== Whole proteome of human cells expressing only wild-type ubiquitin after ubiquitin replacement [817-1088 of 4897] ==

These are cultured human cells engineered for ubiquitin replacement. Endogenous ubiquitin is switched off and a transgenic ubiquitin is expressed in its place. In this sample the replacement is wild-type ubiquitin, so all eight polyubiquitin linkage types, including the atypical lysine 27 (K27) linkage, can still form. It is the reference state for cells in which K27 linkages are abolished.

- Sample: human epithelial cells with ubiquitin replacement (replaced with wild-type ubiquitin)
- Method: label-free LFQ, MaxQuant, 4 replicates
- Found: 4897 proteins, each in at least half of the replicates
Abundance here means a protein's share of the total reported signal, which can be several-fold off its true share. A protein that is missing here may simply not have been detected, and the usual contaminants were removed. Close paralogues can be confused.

817. G6PD, Glucose-6-phosphate 1-dehydrogenase [P11413] — 200 ppm
818. SRPRB, Signal recognition particle receptor subunit beta [Q9Y5M8] — 200 ppm
819. CEBPZ, CCAAT/enhancer-binding protein zeta [Q03701] — 200 ppm
820. BAG2, BAG family molecular chaperone regulator 2 [O95816] — 200 ppm
821. H2AC21, Histone H2A type 2-B [Q8IUE6] — 200 ppm
822. SNRPA, U1 small nuclear ribonucleoprotein A [P09012] — 190 ppm
823. PITPNB, Phosphatidylinositol transfer protein beta isoform [P48739] — 190 ppm
824. ACTR2, Actin-related protein 2 [P61160] — 190 ppm
825. PLS3, Plastin-3 [P13797] — 190 ppm
826. CTNND1, Catenin delta-1 [O60716] — 190 ppm
827. UQCRB, Cytochrome b-c1 complex subunit 7 [P14927] — 190 ppm
828. EIF1AX/EIF1AY, Eukaryotic translation initiation factor 1A, X-chromosomal [P47813] — 190 ppm
829. CTNNBL1, Beta-catenin-like protein 1 [Q8WYA6] — 190 ppm
830. ERLIN1, Erlin-1 [O75477] — 190 ppm
831. UTP4, U3 small nucleolar RNA-associated protein 4 homolog [Q969X6] — 190 ppm
832. GNAS, Guanine nucleotide-binding protein G(s) subunit alpha isoforms short [P63092] — 190 ppm
833. ZNF185, Zinc finger protein 185 [O15231] — 190 ppm
834. HNRNPUL1, Heterogeneous nuclear ribonucleoprotein U-like protein 1 [Q9BUJ2] — 190 ppm
835. PUM3, Pumilio homolog 3 [Q15397] — 190 ppm
836. SFXN1, Sideroflexin-1 [Q9H9B4] — 190 ppm
837. PSMB5, Proteasome subunit beta type-5 [P28074] — 190 ppm
838. GNG12, Guanine nucleotide-binding protein G(I)/G(S)/G(O) subunit gamma-12 [Q9UBI6] — 190 ppm
839. LMAN1, Protein ERGIC-53 [P49257] — 190 ppm
840. SMC2, Structural maintenance of chromosomes protein 2 [O95347] — 190 ppm
841. MPHOSPH10, U3 small nucleolar ribonucleoprotein protein MPP10 [O00566] — 190 ppm
842. PSMD6, 26S proteasome non-ATPase regulatory subunit 6 [Q15008] — 190 ppm
843. DCTN2, Dynactin subunit 2 [Q13561] — 190 ppm
844. RNMT, mRNA cap guanine-N(7) methyltransferase [O43148] — 190 ppm
845. SNU13, NHP2-like protein 1 [P55769] — 190 ppm
846. TEX10, Testis-expressed protein 10 [Q9NXF1] — 190 ppm
847. STAU1, Double-stranded RNA-binding protein Staufen homolog 1 [O95793] — 190 ppm
848. NHERF1, Na(+)/H(+) exchange regulatory cofactor NHE-RF1 [O14745] — 190 ppm
849. PTPN1, Tyrosine-protein phosphatase non-receptor type 1 [P18031] — 190 ppm
850. THAP12, 52 kDa repressor of the inhibitor of the protein kinase [O43422] — 190 ppm
851. CLUH, Clustered mitochondria protein homolog [K7EIG1] — 190 ppm
852. HK2, Hexokinase-2 [P52789] — 190 ppm
853. WDR36, WD repeat-containing protein 36 [Q8NI36] — 190 ppm
854. TIMM50, Mitochondrial import inner membrane translocase subunit TIM50 [Q3ZCQ8] — 180 ppm
855. UTP14A, U3 small nucleolar RNA-associated protein 14 homolog A [Q9BVJ6] — 180 ppm
856. RAE1, mRNA export factor RAE1 [P78406] — 180 ppm
857. TJP2, Tight junction protein 2 [Q9UDY2] — 180 ppm
858. PSMB4, Proteasome subunit beta type-4 [P28070] — 180 ppm
859. DUT, Deoxyuridine 5'-triphosphate nucleotidohydrolase, mitochondrial [P33316] — 180 ppm
860. BMS1, Ribosome biogenesis protein BMS1 homolog [Q14692] — 180 ppm
861. PALM2AKAP2, PALM2-AKAP2 fusion protein [Q9Y2D5] — 180 ppm
862. ABCE1, ATP-binding cassette sub-family E member 1 [P61221] — 180 ppm
863. DNAJC7, DnaJ homolog subfamily C member 7 [Q99615] — 180 ppm
864. BAG3, BAG family molecular chaperone regulator 3 [O95817] — 180 ppm
865. SGPL1, Sphingosine-1-phosphate lyase 1 [O95470] — 180 ppm
866. TXLNA, Alpha-taxilin [P40222] — 180 ppm
867. PSPC1, Paraspeckle component 1 [Q8WXF1] — 180 ppm
868. EIF2A, Eukaryotic translation initiation factor 2A [Q9BY44] — 180 ppm
869. ETFB, Electron transfer flavoprotein subunit beta [P38117] — 180 ppm
870. ANXA4, Annexin A4 [P09525] — 180 ppm
871. AATF, Protein AATF [Q9NY61] — 180 ppm
872. RBM10, RNA-binding protein 10 [P98175] — 180 ppm
873. WDR43, WD repeat-containing protein 43 [Q15061] — 180 ppm
874. MRPS22, Small ribosomal subunit protein mS22 [P82650] — 180 ppm
875. EIF1/EIF1B, Eukaryotic translation initiation factor 1 [P41567] — 180 ppm
876. KIF4A, Chromosome-associated kinesin KIF4A [O95239] — 180 ppm
877. LRPAP1, Alpha-2-macroglobulin receptor-associated protein [P30533] — 180 ppm
878. LYAR, Cell growth-regulating nucleolar protein [Q9NX58] — 180 ppm
879. ABHD14B, Putative protein-lysine deacylase ABHD14B [Q96IU4] — 180 ppm
880. RPL30, Large ribosomal subunit protein eL30 [P62888] — 180 ppm
881. PPID, Peptidyl-prolyl cis-trans isomerase D [Q08752] — 180 ppm
882. METAP1, Methionine aminopeptidase 1 [P53582] — 180 ppm
883. RBM4, RNA-binding protein 4 [Q9BWF3] — 180 ppm
884. ATP5PF, ATP synthase peripheral stalk subunit F6, mitochondrial [P18859] — 180 ppm
885. HINT1, Adenosine 5'-monophosphoramidase HINT1 [P49773] — 170 ppm
886. PPP2CB/PPP2CA, Serine/threonine-protein phosphatase 2A catalytic subunit beta isoform [P62714] — 170 ppm
887. MRPS23, Small ribosomal subunit protein mS23 [Q9Y3D9] — 170 ppm
888. HSD17B4, Peroxisomal multifunctional enzyme type 2 [P51659] — 170 ppm
889. DCTN1, Dynactin subunit 1 [Q14203] — 170 ppm
890. DPYSL3, Dihydropyrimidinase-related protein 3 [Q14195] — 170 ppm
891. TXNRD1, Thioredoxin reductase 1, cytoplasmic [Q16881] — 170 ppm
892. HDLBP, Vigilin [Q00341] — 170 ppm
893. MRTO4, mRNA turnover protein 4 homolog [Q9UKD2] — 170 ppm
894. GSTK1, Glutathione S-transferase kappa 1 [Q9Y2Q3] — 170 ppm
895. PODXL, Podocalyxin [O00592] — 170 ppm
896. NOC3L, Nucleolar complex protein 3 homolog [Q8WTT2] — 170 ppm
897. FAM98B, Protein FAM98B [Q52LJ0] — 170 ppm
898. DDX56, Probable ATP-dependent RNA helicase DDX56 [Q9NY93] — 170 ppm
899. ALDH7A1, Alpha-aminoadipic semialdehyde dehydrogenase [P49419] — 170 ppm
900. SF3A2, Splicing factor 3A subunit 2 [Q15428] — 170 ppm
901. SLC7A5, Large neutral amino acids transporter small subunit 1 [Q01650] — 170 ppm
902. RAB5C, Ras-related protein Rab-5C [P51148] — 170 ppm
903. POLR2B, DNA-directed RNA polymerase II subunit RPB2 [P30876] — 170 ppm
904. OTUB1, Ubiquitin thioesterase OTUB1 [Q96FW1] — 170 ppm
905. MAGEB2, Melanoma-associated antigen B2 [O15479] — 170 ppm
906. PMPCB, Mitochondrial-processing peptidase subunit beta [O75439] — 170 ppm
907. AP1G1, AP-1 complex subunit gamma-1 [O43747] — 170 ppm
908. UPF1, Regulator of nonsense transcripts 1 [Q92900] — 170 ppm
909. CCAR1, Cell division cycle and apoptosis regulator protein 1 [Q8IX12] — 170 ppm
910. TMEM214, Transmembrane protein 214 [Q6NUQ4] — 170 ppm
911. ZNF638, Zinc finger protein 638 [Q14966] — 170 ppm
912. NDUFAB1, Acyl carrier protein, mitochondrial [O14561] — 170 ppm
913. RRP1B, Ribosomal RNA processing protein 1 homolog B [Q14684] — 170 ppm
914. ACTR3, Actin-related protein 3 [P61158] — 170 ppm
915. ATP5MG, ATP synthase F(0) complex subunit g, mitochondrial [O75964] — 170 ppm
916. RDX, Radixin [P35241] — 170 ppm
917. AGK, Acylglycerol kinase, mitochondrial [Q53H12] — 170 ppm
918. MRPL39, Large ribosomal subunit protein mL39 [Q9NYK5] — 170 ppm
919. RANBP1, Ran-specific GTPase-activating protein [P43487] — 170 ppm
920. UQCRQ, Cytochrome b-c1 complex subunit 8 [O14949] — 170 ppm
921. ETF1, Eukaryotic peptide chain release factor subunit 1 [P62495] — 170 ppm
922. TXNDC12, Thioredoxin domain-containing protein 12 [O95881] — 170 ppm
923. EIF2AK2, Interferon-induced, double-stranded RNA-activated protein kinase [P19525] — 170 ppm
924. UTP20, Small subunit processome component 20 homolog [O75691] — 170 ppm
925. TIAL1, Nucleolysin TIAR [Q01085] — 160 ppm
926. EEA1, Early endosome antigen 1 [Q15075] — 160 ppm
927. RECQL, ATP-dependent DNA helicase Q1 [P46063] — 160 ppm
928. SURF4, Surfeit locus protein 4 [O15260] — 160 ppm
929. AKR1B1, Aldo-keto reductase family 1 member B1 [P15121] — 160 ppm
930. UTP18, U3 small nucleolar RNA-associated protein 18 homolog [Q9Y5J1] — 160 ppm
931. PSMD8, 26S proteasome non-ATPase regulatory subunit 8 [P48556] — 160 ppm
932. ZC3HAV1, Zinc finger CCCH-type antiviral protein 1 [Q7Z2W4] — 160 ppm
933. PTCD3, Small ribosomal subunit protein mS39 [Q96EY7] — 160 ppm
934. EZHIP, EZH inhibitory protein [Q86X51] — 160 ppm
935. NDUFS2, NADH dehydrogenase [ubiquinone] iron-sulfur protein 2, mitochondrial [O75306] — 160 ppm
936. RPL34, Large ribosomal subunit protein eL34 [P49207] — 160 ppm
937. CCDC47, PAT complex subunit CCDC47 [Q96A33] — 160 ppm
938. ACTL6A, Actin-like protein 6A [O96019] — 160 ppm
939. M6PR, Cation-dependent mannose-6-phosphate receptor [P20645] — 160 ppm
940. SF3B5, Splicing factor 3B subunit 5 [Q9BWJ5] — 160 ppm
941. SMTN, Smoothelin [P53814] — 160 ppm
942. KIF23, Kinesin-like protein KIF23 [Q02241] — 160 ppm
943. LAMP1, Lysosome-associated membrane glycoprotein 1 [P11279] — 160 ppm
944. SPR, Sepiapterin reductase [P35270] — 160 ppm
945. PEBP1, Phosphatidylethanolamine-binding protein 1 [P30086] — 160 ppm
946. GLO1, Lactoylglutathione lyase [Q04760] — 160 ppm
947. MCMBP, Mini-chromosome maintenance complex-binding protein [Q9BTE3] — 160 ppm
948. HLA-B, HLA class I histocompatibility antigen, B alpha chain [P01889] — 160 ppm
949. CARS1, Cysteine--tRNA ligase, cytoplasmic [P49589] — 160 ppm
950. AP2A1, AP-2 complex subunit alpha-1 [O95782] — 160 ppm
951. NUP133, Nuclear pore complex protein Nup133 [Q8WUM0] — 160 ppm
952. PSMD14, 26S proteasome non-ATPase regulatory subunit 14 [O00487] — 160 ppm
953. PABPN1/BCL2L2, Polyadenylate-binding protein 2 [Q86U42] — 160 ppm
954. SMU1, WD40 repeat-containing protein SMU1 [Q2TAY7] — 160 ppm
955. ELOC, Elongin-C [Q15369] — 160 ppm
956. LETM1, Mitochondrial proton/calcium exchanger protein [O95202] — 160 ppm
957. UBE2N, Ubiquitin-conjugating enzyme E2 N [P61088] — 160 ppm
958. NIFK, MKI67 FHA domain-interacting nucleolar phosphoprotein [Q9BYG3] — 160 ppm
959. SUCLG1, Succinate--CoA ligase [ADP/GDP-forming] subunit alpha, mitochondrial [P53597] — 160 ppm
960. RPL36AL, Ribosomal protein eL42-like [Q969Q0] — 160 ppm
961. USO1, General vesicular transport factor p115 [O60763] — 160 ppm
962. RBM12, RNA-binding protein 12 [Q9NTZ6] — 160 ppm
963. EIF5, Eukaryotic translation initiation factor 5 [P55010] — 160 ppm
964. STT3B, Dolichyl-diphosphooligosaccharide--protein glycosyltransferase subunit STT3B [Q8TCJ2] — 160 ppm
965. LBR, Delta(14)-sterol reductase LBR [Q14739] — 160 ppm
966. CLPX, ATP-dependent clpX-like chaperone, mitochondrial [O76031] — 160 ppm
967. OCIAD1, OCIA domain-containing protein 1 [Q9NX40] — 160 ppm
968. RPL29, Large ribosomal subunit protein eL29 [P47914] — 160 ppm
969. DCAF1, DDB1- and CUL4-associated factor 1 [Q9Y4B6] — 160 ppm
970. ATP5IF1, ATPase inhibitor, mitochondrial [Q9UII2] — 160 ppm
971. CSTF2, Cleavage stimulation factor subunit 2 [P33240] — 160 ppm
972. IK, Protein Red [Q13123] — 160 ppm
973. FAF2, FAS-associated factor 2 [Q96CS3] — 160 ppm
974. LUC7L3, Luc7-like protein 3 [O95232] — 160 ppm
975. UGDH, UDP-glucose 6-dehydrogenase [O60701] — 160 ppm
976. SLC25A24, Mitochondrial adenyl nucleotide antiporter SLC25A24 [Q6NUK1] — 160 ppm
977. SNRPB/SNRPN, Small nuclear ribonucleoprotein-associated proteins B and B' [P14678] — 160 ppm
978. EFHD2, EF-hand domain-containing protein D2 [Q96C19] — 160 ppm
979. RFC4, Replication factor C subunit 4 [P35249] — 150 ppm
980. HAT1, Histone acetyltransferase type B catalytic subunit [O14929] — 150 ppm
981. YES1, Tyrosine-protein kinase Yes [P07947] — 150 ppm
982. RRS1, Ribosome biogenesis regulatory protein homolog [Q15050] — 150 ppm
983. PTGES3, Prostaglandin E synthase 3 [Q15185] — 150 ppm
984. SSR1, Translocon-associated protein subunit alpha [P43307] — 150 ppm
985. LUZP1, Leucine zipper protein 1 [Q86V48] — 150 ppm
986. MRPS7, Small ribosomal subunit protein uS7m [Q9Y2R9] — 150 ppm
987. NKRF, NF-kappa-B-repressing factor [O15226] — 150 ppm
988. NUP107, Nuclear pore complex protein Nup107 [P57740] — 150 ppm
989. IDH3A, Isocitrate dehydrogenase [NAD] subunit alpha, mitochondrial [P50213] — 150 ppm
990. DPM1, Dolichol-phosphate mannosyltransferase subunit 1 [O60762] — 150 ppm
991. PTRH2, Peptidyl-tRNA hydrolase 2, mitochondrial [Q9Y3E5] — 150 ppm
992. GNA13, Guanine nucleotide-binding protein subunit alpha-13 [Q14344] — 150 ppm
993. WDHD1, WD repeat and HMG-box DNA-binding protein 1 [O75717] — 150 ppm
994. PRKAR2A, cAMP-dependent protein kinase type II-alpha regulatory subunit [P13861] — 150 ppm
995. YLPM1, YLP motif-containing protein 1 [P49750] — 150 ppm
996. TMEM33, Transmembrane protein 33 [P57088] — 150 ppm
997. PTCD1, Pentatricopeptide repeat-containing protein 1, mitochondrial [O75127] — 150 ppm
998. ATP6V1A, V-type proton ATPase catalytic subunit A [P38606] — 150 ppm
999. DDX6, Probable ATP-dependent RNA helicase DDX6 [P26196] — 150 ppm
1000. COX5B, Cytochrome c oxidase subunit 5B, mitochondrial [P10606] — 150 ppm
1001. DDX10, Probable ATP-dependent RNA helicase DDX10 [Q13206] — 150 ppm
1002. ARPC2, Actin-related protein 2/3 complex subunit 2 [O15144] — 150 ppm
1003. FKBP2, Peptidyl-prolyl cis-trans isomerase FKBP2 [P26885] — 150 ppm
1004. CELF1, CUGBP Elav-like family member 1 [Q92879] — 150 ppm
1005. TSR1, Pre-rRNA-processing protein TSR1 homolog [Q2NL82] — 150 ppm
1006. PFAS, Phosphoribosylformylglycinamidine synthase [O15067] — 150 ppm
1007. CDV3, Protein CDV3 homolog [Q9UKY7] — 150 ppm
1008. CLINT1, Clathrin interactor 1 [Q14677] — 150 ppm
1009. PSMB6, Proteasome subunit beta type-6 [P28072] — 150 ppm
1010. JPT1, Jupiter microtubule associated homolog 1 [Q9UK76] — 150 ppm
1011. SAFB2, Scaffold attachment factor B2 [Q14151] — 150 ppm
1012. HARS1, Histidine--tRNA ligase, cytoplasmic [P12081] — 150 ppm
1013. CAPN2, Calpain-2 catalytic subunit [P17655] — 150 ppm
1014. ASPH, Aspartyl/asparaginyl beta-hydroxylase [Q12797] — 150 ppm
1015. RPS29, Small ribosomal subunit protein uS14 [P62273] — 150 ppm
1016. TGM2, Protein-glutamine gamma-glutamyltransferase 2 [P21980] — 150 ppm
1017. HMGA2, High mobility group protein HMGI-C [P52926] — 150 ppm
1018. RDH11, Retinol dehydrogenase 11 [Q8TC12] — 150 ppm
1019. MRPL4, Large ribosomal subunit protein uL4m [Q9BYD3] — 150 ppm
1020. UTP15, U3 small nucleolar RNA-associated protein 15 homolog [Q8TED0] — 150 ppm
1021. DEK, Protein DEK [P35659] — 150 ppm
1022. COTL1, Coactosin-like protein [Q14019] — 150 ppm
1023. FARSA, Phenylalanine--tRNA ligase alpha subunit [Q9Y285] — 150 ppm
1024. G3BP2, Ras GTPase-activating protein-binding protein 2 [Q9UN86] — 150 ppm
1025. CSTF1, Cleavage stimulation factor subunit 1 [Q05048] — 150 ppm
1026. NPLOC4, Nuclear protein localization protein 4 homolog [Q8TAT6] — 150 ppm
1027. GRHPR, Glyoxylate reductase/hydroxypyruvate reductase [Q9UBQ7] — 150 ppm
1028. SRRM1, Serine/arginine repetitive matrix protein 1 [Q8IYB3] — 140 ppm
1029. DNTTIP2, Deoxynucleotidyltransferase terminal-interacting protein 2 [Q5QJE6] — 140 ppm
1030. TUBB3, Tubulin beta-3 chain [Q13509] — 140 ppm
1031. TIMM13, Mitochondrial import inner membrane translocase subunit Tim13 [Q9Y5L4] — 140 ppm
1032. BYSL, Bystin [Q13895] — 140 ppm
1033. TPM1, Tropomyosin alpha-1 chain [P09493] — 140 ppm
1034. FAU, Ubiquitin-like FUBI-ribosomal protein eS30 fusion protein [P62861] — 140 ppm
1035. RAB14, Ras-related protein Rab-14 [P61106] — 140 ppm
1036. EIF6, Eukaryotic translation initiation factor 6 [P56537] — 140 ppm
1037. SCFD1, Sec1 family domain-containing protein 1 [Q8WVM8] — 140 ppm
1038. MAGED2, Melanoma-associated antigen D2 [Q9UNF1] — 140 ppm
1039. KIF2C, Kinesin-like protein KIF2C [Q99661] — 140 ppm
1040. MRPS27, Small ribosomal subunit protein mS27 [Q92552] — 140 ppm
1041. EIF3J, Eukaryotic translation initiation factor 3 subunit J [O75822] — 140 ppm
1042. TIMM8A, Mitochondrial import inner membrane translocase subunit Tim8 A [O60220] — 140 ppm
1043. NSFL1C, NSFL1 cofactor p47 [Q9UNZ2] — 140 ppm
1044. CYFIP1, Cytoplasmic FMR1-interacting protein 1 [Q7L576] — 140 ppm
1045. PSMD4, 26S proteasome non-ATPase regulatory subunit 4 [P55036] — 140 ppm
1046. IPO4, Importin-4 [Q8TEX9] — 140 ppm
1047. NNT, NAD(P) transhydrogenase, mitochondrial [Q13423] — 140 ppm
1048. ACAD9, Complex I assembly factor ACAD9, mitochondrial [Q9H845] — 140 ppm
1049. BAZ1A, Bromodomain adjacent to zinc finger domain protein 1A [Q9NRL2] — 140 ppm
1050. PRRC2C, Protein PRRC2C [Q9Y520] — 140 ppm
1051. ABCF1, ATP-binding cassette sub-family F member 1 [Q8NE71] — 140 ppm
1052. SART3, Spliceosome associated factor 3, U4/U6 recycling protein [Q15020] — 140 ppm
1053. SRSF10, Serine/arginine-rich splicing factor 10 [O75494] — 140 ppm
1054. EMG1, Ribosomal RNA small subunit methyltransferase NEP1 [Q92979] — 140 ppm
1055. ZNF326, DBIRD complex subunit ZNF326 [Q5BKZ1] — 140 ppm
1056. CASP8, Caspase-8 [Q14790] — 140 ppm
1057. PSIP1, PC4 and SFRS1-interacting protein [O75475] — 140 ppm
1058. CPSF6, Cleavage and polyadenylation specificity factor subunit 6 [Q16630] — 140 ppm
1059. RRP1, Ribosomal RNA processing protein 1 homolog A [P56182] — 140 ppm
1060. NMT1, Glycylpeptide N-tetradecanoyltransferase 1 [P30419] — 140 ppm
1061. YBX3, Y-box-binding protein 3 [P16989] — 140 ppm
1062. PROCR, Endothelial protein C receptor [Q9UNN8] — 140 ppm
1063. NUP214, Nuclear pore complex protein Nup214 [P35658] — 140 ppm
1064. CYRIB, CYFIP-related Rac1 interactor B [Q9NUQ9] — 140 ppm
1065. CYB5A, Cytochrome b5 [P00167] — 140 ppm
1066. ARL8B, ADP-ribosylation factor-like protein 8B [Q9NVJ2] — 140 ppm
1067. CBX1, Chromobox protein homolog 1 [P83916] — 140 ppm
1068. ATXN2L, Ataxin-2-like protein [Q8WWM7] — 140 ppm
1069. ECI1, Enoyl-CoA delta isomerase 1, mitochondrial [P42126] — 140 ppm
1070. UBTF, Nucleolar transcription factor 1 [P17480] — 140 ppm
1071. H1-1, Histone H1.1 [Q02539] — 140 ppm
1072. APEH, Acylamino-acid-releasing enzyme [P13798] — 140 ppm
1073. USP39, Ubiquitin carboxyl-terminal hydrolase 39 [Q53GS9] — 140 ppm
1074. RPF2, Ribosome production factor 2 homolog [Q9H7B2] — 140 ppm
1075. COPS4, COP9 signalosome complex subunit 4 [Q9BT78] — 140 ppm
1076. CAPNS1, Calpain small subunit 1 [P04632] — 140 ppm
1077. ACSL3, Fatty acid CoA ligase Acsl3 [O95573] — 140 ppm
1078. COX6C, Cytochrome c oxidase subunit 6C [P09669] — 140 ppm
1079. SYMPK, Symplekin [Q92797] — 140 ppm
1080. HM13, Signal peptide peptidase [Q8TCT9] — 130 ppm
1081. BAG6, Large proline-rich protein BAG6 [P46379] — 130 ppm
1082. NOL11, Nucleolar protein 11 [Q9H8H0] — 130 ppm
1083. HIBCH, 3-hydroxyisobutyryl-CoA hydrolase, mitochondrial [Q6NVY1] — 130 ppm
1084. TMOD3, Tropomodulin-3 [Q9NYL9] — 130 ppm
1085. RALB, Ras-related protein Ral-B [P11234] — 130 ppm
1086. S100A16, Protein S100-A16 [Q96FQ6] — 130 ppm
1087. RPL36, Large ribosomal subunit protein eL36 [Q9Y3U8] — 130 ppm
1088. RAB2A/RAB2B, Ras-related protein Rab-2A [P61019] — 130 ppm